**Esculetin**

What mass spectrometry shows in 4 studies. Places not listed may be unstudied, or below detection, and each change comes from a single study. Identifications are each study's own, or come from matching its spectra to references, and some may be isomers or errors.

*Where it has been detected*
* fruit (Eriobotrya japonica)	1 study
* saliva (Homo sapiens)	1 study
* leaf (Oryza sativa)	1 study
* fruit (Prunus armeniaca)	1 study